methionine--tRNA ligase (TCDM_05606) in Trypanosoma cruzi

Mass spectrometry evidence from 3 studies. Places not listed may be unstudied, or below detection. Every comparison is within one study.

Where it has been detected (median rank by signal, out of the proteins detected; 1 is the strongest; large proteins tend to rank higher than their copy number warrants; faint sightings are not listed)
cultured cells: #240 of 3200 (3 studies, 180 to 910)
cultured cells (Trypanosoma cruzi with Rattus norvegicus): #530 of 3100 (1 study)
cultured cells: #970 of 1900 (1 study)

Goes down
metacyclic trypomastigotes vs epimastigotes — Trypanosoma cruzi Sylvio X10 metacyclic trypomastigotes purified from culture vs Trypanosoma cruzi Sylvio X10 epimastigotes from axenic culture — 2.1× (n=4)
amastigotes vs epimastigotes — Trypanosoma cruzi Sylvio X10 amastigotes purified from infected H9-C2 cardiomyocyte cultures vs Trypanosoma cruzi Sylvio X10 epimastigotes from axenic culture — 2.3× (n=4)
cell-derived trypomastigotes vs epimastigotes — Trypanosoma cruzi Sylvio X10 cell culture-derived trypomastigotes from infected H9-C2 cardiomyocyte cultures vs Trypanosoma cruzi Sylvio X10 epimastigotes from axenic culture — 1.7× (n=4)